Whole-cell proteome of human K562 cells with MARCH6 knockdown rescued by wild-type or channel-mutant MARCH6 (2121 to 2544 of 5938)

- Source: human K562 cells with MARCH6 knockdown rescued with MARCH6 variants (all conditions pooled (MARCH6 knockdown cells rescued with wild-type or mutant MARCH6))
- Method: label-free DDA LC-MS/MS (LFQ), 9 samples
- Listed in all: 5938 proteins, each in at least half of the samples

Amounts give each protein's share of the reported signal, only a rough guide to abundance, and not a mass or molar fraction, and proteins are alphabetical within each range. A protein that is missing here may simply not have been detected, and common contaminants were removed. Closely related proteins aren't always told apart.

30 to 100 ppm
- Alpha- and gamma-adaptin-binding protein p34 (AAGAB)
- Angio-associated migratory cell protein (AAMP)
- Alanyl-tRNA editing protein Aarsd1 (AARSD1)
- Protein AATF (AATF)
- ATP-binding cassette sub-family B member 10, mitochondrial (ABCB10)
- ATP-binding cassette sub-family F member 3 (ABCF3)
- Beta-adducin (ADD2)
- Glycogen debranching enzyme (AGL)
- 1-acyl-sn-glycerol-3-phosphate acyltransferase epsilon (AGPAT5)
- GTP:AMP phosphotransferase AK3, mitochondrial (AK3)
- Adenylate kinase 4, mitochondrial (AK4)
- Aldehyde dehydrogenase family 16 member A1 (ALDH16A1)
- Aldehyde dehydrogenase, mitochondrial (ALDH2)
- Anaphase-promoting complex subunit 7 (ANAPC7)
- Ankyrin repeat and KH domain-containing protein 1 (ANKHD1)
- Ankyrin repeat and MYND domain-containing protein 2 (ANKMY2)
- AP-2 complex subunit alpha-2 (AP2A2)
- AP-3 complex subunit delta-1 (AP3D1)
- Apolipoprotein E (APOE)
- MICOS complex subunit MIC26 (APOO)
- ADP-ribosylation factor GTPase-activating protein 1 (ARFGAP1)
- Arfaptin-1 (ARFIP1)
- Rho GDP-dissociation inhibitor 2 (ARHGDIB)
- Armadillo repeat-containing protein 1 (ARMC1)
- Damage-control phosphatase ARMT1 (ARMT1)
- cAMP-regulated phosphoprotein 19 (ARPP19)
- Galactosylgalactosylxylosylprotein 3-beta-glucuronosyltransferase 3 (B3GAT3)
- Apoptosis regulator BAX (BAX)
- Bcl-2-like protein 13 (BCL2L13)
- Integrator complex assembly factor BRAT1 (BRAT1)
- Bromodomain-containing protein 4 (BRD4)
- Protein BRICK1 (BRK1)
- BSD domain-containing protein 1 (BSDC1)
- Macrophage-capping protein (CAPG)
- Calpain-2 catalytic subunit (CAPN2)
- Caveolae-associated protein 2 (CAVIN2)
- Carbonyl reductase [NADPH] 1 (CBR1)
- Coiled-coil domain-containing protein 43 (CCDC43)
- Coiled-coil domain-containing protein 71L (CCDC71L)
- Cyclin-A2 (CCNA2)
- CD2 antigen cytoplasmic tail-binding protein 2 (CD2BP2)
- CD81 antigen (CD81)
- Codanin-1 (CDAN1)
- Cell division cycle protein 27 homolog (CDC27)
- Cyclin-dependent kinase 5 (CDK5)
- CDK5 regulatory subunit-associated protein 3 (CDK5RAP3)
- Charged multivesicular body protein 1a (CHMP1A)
- Charged multivesicular body protein 1b (CHMP1B)
- Charged multivesicular body protein 2a (CHMP2A)
- Calcineurin B homologous protein 1 (CHP1)
- Cytosolic iron-sulfur assembly component 2A (CIAO2A)
- Cytosolic iron-sulfur assembly component 2B (CIAO2B)
- Creatine kinase U-type, mitochondrial (CKMT1A)
- CCR4-NOT transcription complex subunit 1 (CNOT1)
- CCR4-NOT transcription complex subunit 9 (CNOT9)
- 2',3'-cyclic-nucleotide 3'-phosphodiesterase (CNP)
- Coilin (COIL)
- COP9 signalosome complex subunit 6 (COPS6)
- Coronin-1A (CORO1A)
- Cleavage and polyadenylation specificity factor subunit 2 (CPSF2)
- Death domain-containing protein CRADD (CRADD)
- Cytokine receptor-like factor 3 (CRLF3)
- Tyrosine-protein kinase CSK (CSK)
- Beta-catenin-like protein 1 (CTNNBL1)
- RNA polymerase-associated protein CTR9 homolog (CTR9)
- Procathepsin L (CTSL)
- Cytoplasmic tRNA 2-thiolation protein 2 (CTU2)
- Cullin-4A (CUL4A)
- CWF19-like protein 1 (CWF19L1)
- Lanosterol 14-alpha demethylase (CYP51A1)
- m7GpppX diphosphatase (DCPS)
- DCN1-like protein 5 (DCUN1D5)
- Phospholipase DDHD1 (DDHD1)
- DDRGK domain-containing protein 1 (DDRGK1)
- ATP-dependent RNA helicase DDX51 (DDX51)
- ATP-dependent RNA helicase DDX54 (DDX54)
- Probable ATP-dependent RNA helicase DDX56 (DDX56)
- Delta(24)-sterol reductase (DHCR24)
- Dehydrogenase/reductase SDR family member 11 (DHRS11)
- Pre-mRNA-splicing factor ATP-dependent RNA helicase DHX16 (DHX16)
- Pre-mRNA-splicing factor ATP-dependent RNA helicase PRP16 (DHX38)
- Dynein axonemal assembly factor 5 (DNAAF5)
- DnaJ homolog subfamily B member 6 (DNAJB6)
- Mitochondrial import inner membrane translocase subunit TIM14 (DNAJC19)
- Aspartyl aminopeptidase (DNPEP)
- Deoxynucleotidyltransferase terminal-interacting protein 2 (DNTTIP2)
- Deoxyhypusine hydroxylase (DOHH)
- 2-(3-amino-3-carboxypropyl)histidine synthase subunit 2 (DPH2)
- Dolichol-phosphate mannosyltransferase subunit 3 (DPM3)
- Developmentally-regulated GTP-binding protein 2 (DRG2)
- Dual specificity protein phosphatase 12 (DUSP12)
- Protein EFR3 homolog A (EFR3A)
- Eukaryotic translation initiation factor 4E type 2 (EIF4E2)
- Elongator complex protein 3 (ELP3)
- Endonuclease G, mitochondrial (ENDOG)
- Bifunctional epoxide hydrolase 2 (EPHX2)
- GTPase Era, mitochondrial (ERAL1)
- ELKS/Rab6-interacting/CAST family member 1 (ERC1)
- DNA repair endonuclease XPF (ERCC4)
- 3'-5' exoribonuclease 1 (ERI1)
- ERI1 exoribonuclease 3 (ERI3)
- Exocyst complex component 1 (EXOC1)
- Junctional adhesion molecule A (F11R)
- Protein FAM114A2 (FAM114A2)
- Protein FAM98A (FAM98A)
- Fibrosin-1-like protein (FBRSL1)
- Squalene synthase (FDFT1)
- FH1/FH2 domain-containing protein 1 (FHOD1)
- Fructosamine-3-kinase (FN3K)
- FUN14 domain-containing protein 2 (FUNDC2)
- GA-binding protein alpha chain (GABPA)
- Galactokinase (GALK1)
- Galactose mutarotase (GALM)
- Gem-associated protein 4 (GEMIN4)
- Golgi to ER traffic protein 4 homolog (GET4)
- GDP-L-fucose synthase (GFUS)
- Geranylgeranyl pyrophosphate synthase (GGPS1)
- Guanine nucleotide-binding protein G(s) subunit alpha isoforms short (GNAS)
- Guanine nucleotide-binding protein subunit beta-like protein 1 (GNB1L)
- Golgin subfamily A member 2 (GOLGA2)
- Golgi phosphoprotein 3 (GOLPH3)
- EKC/KEOPS complex subunit GON7 (GON7)
- COP9 signalosome complex subunit 1 (GPS1)
- Transcription initiation factor IIA subunit 1 (GTF2A1)
- General transcription factor IIF subunit 2 (GTF2F2)
- General transcription factor 3C polypeptide 5 (GTF3C5)
- Guanylate kinase (GUK1)
- Glycogenin-1 (GYG1)
- HAUS augmin-like complex subunit 5 (HAUS5)
- Protein deacetylase HDAC6 (HDAC6)
- Hepatoma-derived growth factor-related protein 2 (HDGFL2)
- Beta-hexosaminidase subunit alpha (HEXA)
- 3-hydroxyisobutyryl-CoA hydrolase, mitochondrial (HIBCH)
- Hypermethylated in cancer 2 protein (HIC2)
- HIG1 domain family member 2A, mitochondrial (HIGD2A)
- Hippocalcin-like protein 1 (HPCAL1)
- Estradiol 17-beta-dehydrogenase 11 (HSD17B11)
- Protein HTATIP2 (HTATIP2)
- Immunoglobulin superfamily member 8 (IGSF8)
- Protein Red (IK)
- U3 small nucleolar ribonucleoprotein protein IMP4 (IMP4)
- Inositol monophosphatase 1 (IMPA1)
- Integrator complex subunit 14 (INTS14)
- Integrator complex subunit 9 (INTS9)
- Interleukin-1 receptor-associated kinase 4 (IRAK4)
- Interferon regulatory factor 2-binding protein 2 (IRF2BP2)
- Ubiquitin-like protein ISG15 (ISG15)
- IST1 homolog (IST1)
- Integrin alpha-5 (ITGA5)
- Kelch-like ECH-associated protein 1 (KEAP1)
- Alpha-ketoglutarate dehydrogenase component 4 (KGD4)
- Kinesin-like protein KIF14 (KIF14)
- Kinetochore-associated protein 1 (KNTC1)
- Importin subunit alpha-5 (KPNA1)
- KRR1 small subunit processome component homolog (KRR1)
- Ragulator complex protein LAMTOR2 (LAMTOR2)
- La-related protein 7 (LARP7)
- Ribosomal biogenesis protein LAS1L (LAS1L)
- RNA polymerase-associated protein LEO1 (LEO1)
- DNA ligase 3 (LIG3)
- Protein LLP homolog (LLPH)
- Lipopolysaccharide-responsive and beige-like anchor protein (LRBA)
- Protein LSM14 homolog A (LSM14A)
- E3 ubiquitin-protein ligase listerin (LTN1)
- Tyrosine-protein kinase Lyn (LYN)
- Lysophospholipase-like protein 1 (LYPLAL1)
- Microtubule actin crosslinking factor 1 (MACF1)
- Microtubule-associated protein 1A (MAP1A)
- MAP7 domain-containing protein 1 (MAP7D1)
- Mitogen-activated protein kinase 14 (MAPK14)
- Methylcrotonoyl-CoA carboxylase beta chain, mitochondrial (MCCC2)
- Mini-chromosome maintenance complex-binding protein (MCMBP)
- Malic enzyme (ME2)
- Mediator of RNA polymerase II transcription subunit 4 (MED4)
- LRP chaperone MESD (MESD)
- eEF1A lysine and N-terminal methyltransferase (METTL13)
- Microfibrillar-associated protein 1 (MFAP1)
- Microsomal glutathione S-transferase 1 (MGST1)
- Malectin (MLEC)
- DNA mismatch repair protein Mlh1 (MLH1)
- MMS19 nucleotide excision repair protein homolog (MMS19)
- Helicase MOV-10 (MOV10)
- Mannose-P-dolichol utilization defect 1 protein (MPDU1)
- Mitochondrial inner membrane protein Mpv17 (MPV17)
- Methylthioribose-1-phosphate isomerase (MRI1)
- rRNA methyltransferase 1, mitochondrial (MRM1)
- Large ribosomal subunit protein uL11m (MRPL11)
- Large ribosomal subunit protein uL13m (MRPL13)
- Large ribosomal subunit protein uL14m (MRPL14)
- Large ribosomal subunit protein uL15m (MRPL15)
- Large ribosomal subunit protein bL20m (MRPL20)
- Large ribosomal subunit protein bL21m (MRPL21)
- Large ribosomal subunit protein uL23m (MRPL23)
- Large ribosomal subunit protein uL30m (MRPL30)
- Large ribosomal subunit protein mL38 (MRPL38)
- Large ribosomal subunit protein mL49 (MRPL49)
- Large ribosomal subunit protein mL53 (MRPL53)
- Large ribosomal subunit protein mL63 (MRPL57)
- Large ribosomal subunit protein bL9m (MRPL9)
- Small ribosomal subunit protein bS1m (MRPS28)
- Large ribosomal subunit protein mL65 (MRPS30)
- Small ribosomal subunit protein mS35 (MRPS35)
- Small ribosomal subunit protein uS5m (MRPS5)
- DNA mismatch repair protein Msh3 (MSH3)
- RNA-binding protein Musashi homolog 2 (MSI2)
- ATP synthase F(0) complex subunit 8 (MT-ATP8)
- NADH-ubiquinone oxidoreductase chain 4 (MT-ND4)
- Serine/threonine-protein kinase mTOR (MTOR)
- Metaxin-1 (MTX1)
- Mitotic-spindle organizing protein 2B (MZT2B/MZT2A)
- Nuclear cap-binding protein subunit 2 (NCBP2)
- Nck-associated protein 1 (NCKAP1)
- Kinetochore protein NDC80 homolog (NDC80)
- Protein NDRG2 (NDRG2)
- Protein NDRG3 (NDRG3)
- NADH dehydrogenase [ubiquinone] 1 alpha subcomplex subunit 2 (NDUFA2)
- NADH dehydrogenase [ubiquinone] 1 alpha subcomplex subunit 9, mitochondrial (NDUFA9)
- NADH dehydrogenase [ubiquinone] 1 alpha subcomplex assembly factor 3 (NDUFAF3)
- NADH dehydrogenase [ubiquinone] 1 alpha subcomplex assembly factor 4 (NDUFAF4)
- NADH dehydrogenase [ubiquinone] 1 beta subcomplex subunit 1 (NDUFB1)
- NADH dehydrogenase [ubiquinone] 1 beta subcomplex subunit 3 (NDUFB3)
- NADH dehydrogenase [ubiquinone] 1 subunit C2 (NDUFC2/NDUFC2-KCTD14)
- NADH dehydrogenase [ubiquinone] iron-sulfur protein 7, mitochondrial (NDUFS7)
- NADH dehydrogenase [ubiquinone] iron-sulfur protein 8, mitochondrial (NDUFS8)
- NADH dehydrogenase [ubiquinone] flavoprotein 3, mitochondrial (NDUFV3)
- Negative elongation factor B (NELFB)
- Ribosome quality control complex subunit NEMF (NEMF)
- Neudesin (NENF)
- Protein Niban 2 (NIBAN2)
- NIF3-like protein 1 (NIF3L1)
- Nipped-B-like protein (NIPBL)
- Protein NipSnap homolog 2 (NIPSNAP2)
- Omega-amidase NIT2 (NIT2)
- Notchless protein homolog 1 (NLE1)
- Nucleolar protein 11 (NOL11)
- Nucleolar protein 6 (NOL6)
- Nucleolar protein 14 (NOP14)
- Nucleolar protein 16 (NOP16)
- GTPase NRas (NRAS)
- Ribosome biogenesis protein NSA2 homolog (NSA2)
- tRNA (cytosine(72)-C(5))-methyltransferase NSUN6 (NSUN6)
- Cytosolic 5'-nucleotidase 3A (NT5C3A)
- 5'-nucleotidase domain-containing protein 1 (NT5DC1)
- Cancer-related nucleoside-triphosphatase (NTPCR)
- Cytosolic Fe-S cluster assembly factor NUBP1 (NUBP1)
- Nucleobindin-2 (NUCB2)
- Nucleoporin NUP188 (NUP188)
- Nucleoporin NUP35 (NUP35)
- Nucleoporin Nup37 (NUP37)
- 2-oxoglutarate dehydrogenase complex component E1 (OGDH)
- Opioid growth factor receptor (OGFR)
- UDP-N-acetylglucosamine--peptide N-acetylglucosaminyltransferase 110 kDa subunit (OGT)
- Origin recognition complex subunit 6 (ORC6)
- Oxysterol-binding protein-related protein 2 (OSBPL2)
- tRNA N6-adenosine threonylcarbamoyltransferase (OSGEP)
- Proteasomal ATPase-associated factor 1 (PAAF1)
- Protein kinase C and casein kinase substrate in neurons protein 2 (PACSIN2)
- Protein PAXX (PAXX)
- Protein PBDC1 (PBDC1)
- Pyruvate carboxylase, mitochondrial (PC)
- Choline-phosphate cytidylyltransferase A (PCYT1A)
- Programmed cell death protein 2-like (PDCD2L)
- Phosducin-like protein 3 (PDCL3)
- 2',5'-phosphodiesterase 12 (PDE12)
- Pyruvate dehydrogenase protein X component, mitochondrial (PDHX)
- PDZ and LIM domain protein 7 (PDLIM7)
- Astrocytic phosphoprotein PEA-15 (PEA15)
- Peroxisomal membrane protein PEX14 (PEX14)
- Phosphoacetylglucosamine mutase (PGM3)
- PIH1 domain-containing protein 1 (PIH1D1)
- Phosphatidylinositol 5-phosphate 4-kinase type-2 alpha (PIP4K2A)
- Phosphatidylinositol 5-phosphate 4-kinase type-2 gamma (PIP4K2C)
- 5'-3' exonuclease PLD3 (PLD3)
- Pyridoxal phosphate homeostasis protein (PLPBP)
- Phosphomannomutase 2 (PMM2)
- DNA polymerase alpha subunit B (POLA2)
- DNA polymerase delta catalytic subunit (POLD1)
- DNA polymerase delta subunit 2 (POLD2)
- Polymerase delta-interacting protein 2 (POLDIP2)
- Polymerase delta-interacting protein 3 (POLDIP3)
- DNA polymerase epsilon subunit 3 (POLE3)
- DNA-directed RNA polymerases I and III subunit RPAC2 (POLR1D)
- DNA-directed RNA polymerase I subunit RPA49 (POLR1E)
- DNA-directed RNA polymerase II subunit RPB1 (POLR2A)
- DNA-directed RNA polymerase II subunit RPB7 (POLR2G)
- Peptidyl-prolyl cis-trans isomerase-like 4 (PPIL4)
- Protein phosphatase 1E (PPM1E)
- Serine/threonine-protein phosphatase 1 regulatory subunit 10 (PPP1R10)
- Protein phosphatase inhibitor 2 (PPP1R2/PPP1R2B)
- Serine/threonine-protein phosphatase 4 regulatory subunit 1 (PPP4R1)
- Serine/threonine-protein phosphatase 6 catalytic subunit (PPP6C)
- Serine/threonine-protein phosphatase 6 regulatory subunit 3 (PPP6R3)
- Polyglutamine-binding protein 1 (PQBP1)
- DNA primase large subunit (PRIM2)
- cAMP-dependent protein kinase type II-alpha regulatory subunit (PRKAR2A)
- Interferon-inducible double-stranded RNA-dependent protein kinase activator A (PRKRA)
- Phosphoribosyl pyrophosphate synthase-associated protein 2 (PRPSAP2)
- Proteasome activator complex subunit 4 (PSME4)
- Proteasome assembly chaperone 3 (PSMG3)
- Protein tyrosine phosphatase type IVA 2 (PTP4A2)
- Tyrosine-protein phosphatase non-receptor type 23 (PTPN23)
- Partner of Y14 and mago (PYM1)
- Dihydropteridine reductase (QDPR)
- Rab11 family-interacting protein 1 (RAB11FIP1)
- Rab3 GTPase-activating protein catalytic subunit (RAB3GAP1)
- Ras-related protein Rab-8A (RAB8A)
- Rab GTPase-activating protein 1 (RABGAP1)
- Rab-like protein 6 (RABL6)
- Double-strand-break repair protein rad21 homolog (RAD21)
- RAF proto-oncogene serine/threonine-protein kinase (RAF1)
- Ras-related protein Rap-2c (RAP2C)
- Retinoblastoma-binding protein 5 (RBBP5)
- RNA-binding protein 12B (RBM12B)
- RNA-binding protein 15 (RBM15)
- RNA-binding protein 38 (RBM38)
- RNA-binding protein 42 (RBM42)
- RCC1-like G exchanging factor-like protein (RCC1L)
- RNA 3'-terminal phosphate cyclase-like protein (RCL1)
- Transcription factor p65 (RELA)
- Rieske domain-containing protein (RFESD)
- Regulator of microtubule dynamics protein 1 (RMDN1)
- E3 ubiquitin-protein ligase RING2 (RNF2)
- RNA polymerase II-associated protein 3 (RPAP3)
- Ribose-5-phosphate isomerase (RPIA)
- Ribosome-binding protein 1 (RRBP1)
- Ribosomal RNA-processing protein 7 homolog A (RRP7A)
- Ribosomal RNA-processing protein 8 (RRP8)
- Arginine/serine-rich coiled-coil protein 2 (RSRC2)
- RNA 3'-terminal phosphate cyclase (RTCA)
- Protein S100-A13 (S100A13)
- Protein S100-P (S100P)
- Protein SAAL1 (SAAL1)
- Deoxynucleoside triphosphate triphosphohydrolase SAMHD1 (SAMHD1)
- SAP30-binding protein (SAP30BP)
- SR-related and CTD-associated factor 4 (SCAF4)
- Protein SDA1 homolog (SDAD1)
- 45 kDa calcium-binding protein (SDF4)
- Translocation protein SEC62 (SEC62)
- Septin-5 (SEPTIN5)
- Septin-6 (SEPTIN6)
- Septin-8 (SEPTIN8)
- Serpin B9 (SERPINB9)
- Spindle and kinetochore-associated protein 3 (SKA3)
- Histone RNA hairpin-binding protein (SLBP)
- Mitochondrial 2-oxoglutarate/malate carrier protein (SLC25A11)
- Electrogenic aspartate/glutamate antiporter SLC25A12, mitochondrial (SLC25A12)
- Mitochondrial carnitine/acylcarnitine carrier protein (SLC25A20)
- Mitochondrial adenyl nucleotide antiporter SLC25A24 (SLC25A24)
- Equilibrative nucleoside transporter 1 (SLC29A1)
- SLC35A4 upstream open reading frame protein (SLC35A4)
- Sodium-coupled neutral amino acid transporter 5 (SLC38A5)
- STE20-like serine/threonine-protein kinase (SLK)
- Small integral membrane protein 11 (SMIM11)
- Survival of motor neuron-related-splicing factor 30 (SMNDC1)
- Snurportin-1 (SNUPN)
- Sperm-associated antigen 5 (SPAG5)
- C-Jun-amino-terminal kinase-interacting protein 4 (SPAG9)
- Kinetochore protein Spc25 (SPC25)
- Sepiapterin reductase (SPR)
- Spectrin beta chain, erythrocytic (SPTB)
- Steroid receptor RNA activator 1 (SRA1)
- Splicing regulatory glutamine/lysine-rich protein 1 (SREK1)
- Signal recognition particle 19 kDa protein (SRP19)
- Protein SSXT (SS18)
- RNA polymerase II subunit A C-terminal domain phosphatase SSU72 (SSU72)
- Protein SSX1 (SSX1)
- Serine/threonine-protein kinase 10 (STK10)
- Succinate--CoA ligase [ADP-forming] subunit beta, mitochondrial (SUCLA2)
- SUN domain-containing protein 1 (SUN1)
- Transcription elongation factor SPT6 (SUPT6H)
- Surfeit locus protein 6 (SURF6)
- Translational activator of cytochrome c oxidase 1 (TACO1)
- Threonine--tRNA ligase, mitochondrial (TARS2)
- Deoxyribonuclease TATDN1 (TATDN1)
- TBC1 domain family member 15 (TBC1D15)
- Tubulin-specific chaperone D (TBCD)
- Testis-expressed protein 2 (TEX2)
- THO complex subunit 7 (THOC7)
- Thymocyte nuclear protein 1 (THYN1)
- Cytotoxic granule associated RNA binding protein TIA1 (TIA1)
- Mitochondrial import inner membrane translocase subunit Tim17-B (TIMM17B)
- Transmembrane protein 126A (TMEM126A)
- Transmembrane protein 205 (TMEM205)
- Transmembrane protein 256 (TMEM256)
- Transmembrane protein 263 (TMEM263)
- Transmembrane protein 70, mitochondrial (TMEM70)
- Proton-transporting V-type ATPase complex assembly regulator TMEM9 (TMEM9)
- Sigma intracellular receptor 2 (TMEM97)
- Torsin-1A-interacting protein 2 (TOR1AIP2)
- Tropomyosin alpha-4 chain (TPM4)
- EKC/KEOPS complex subunit TPRKB (TPRKB)
- E3 ubiquitin-protein ligase TRIM33 (TRIM33)
- E3 ubiquitin-protein ligase TRIM65 (TRIM65)
- Cdc42-interacting protein 4 (TRIP10)
- E3 ubiquitin-protein ligase TRIP12 (TRIP12)
- tRNA (guanine(27)-N(2))-dimethyltransferase (TRMT1L)
- Tumor susceptibility gene 101 protein (TSG101)
- Alpha-taxilin (TXLNA)
- Ubiquitin-conjugating enzyme E2 T (UBE2T)
- Ubiquitin-like domain-containing CTD phosphatase 1 (UBLCP1)
- Ubiquilin-2 (UBQLN2)
- E3 UFM1-protein ligase 1 (UFL1)
- Nucleolar pre-ribosomal-associated protein 1 (URB1)
- Ubiquitin carboxyl-terminal hydrolase 24 (USP24)
- Ubiquitin carboxyl-terminal hydrolase 8 (USP8)
- Ubiquitin carboxyl-terminal hydrolase 9X (USP9X)
- U3 small nucleolar RNA-associated protein 6 homolog (UTP6)
- Vacuolar ATPase assembly integral membrane protein VMA21 (VMA21)
- Wings apart-like protein homolog (WAPL)
- WASH complex subunit 5 (WASHC5)
- WD repeat-containing protein 26 (WDR26)
- Pre-mRNA-splicing regulator WTAP (WTAP)
- Pre-mRNA-splicing factor SYF1 (XAB2)
- Xaa-Pro aminopeptidase 1 (XPNPEP1)
- DNA repair protein XRCC1 (XRCC1)
- Protein YIF1B (YIF1B)
- Threonylcarbamoyl-AMP synthase (YRDC)
- Transcriptional repressor protein YY1 (YY1)
- Zinc finger CCCH domain-containing protein 7B (ZC3H7B)
- Zinc finger CCHC domain-containing protein 8 (ZCCHC8)
- Zinc finger imprinted 3 (ZIM3)
- DBIRD complex subunit ZNF326 (ZNF326)
- Zinc finger protein 638 (ZNF638)
- Zyxin (ZYX)